# ATP5PO – ATP synthase subunit O, mitochondrial, Equus caballus

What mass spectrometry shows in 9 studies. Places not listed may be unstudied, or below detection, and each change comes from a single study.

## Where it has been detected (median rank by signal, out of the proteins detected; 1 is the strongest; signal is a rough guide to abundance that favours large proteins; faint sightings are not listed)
  sperm | #40 of 190 (2 studies, 37 to 44)
  left ventricle | #170 of 2700 (1 study)
  left atrium | #180 of 2800 (2 studies, 120 to 240)
  right atrium | #250 of 3000 (1 study)
  myofibroblasts | #540 of 3200 (1 study)
  endometrium | #570 of 2000 (1 study)
  common digital extensor tendon | #910 of 3800 (1 study)
  superficial digital flexor tendon | #1000 of 4600 (1 study)
  deep digital flexor tendon | #1000 of 3900 (1 study)
  articular cartilage | #920 of 3000 (1 study)
  yolk sac fluid | #440 of 660 (1 study)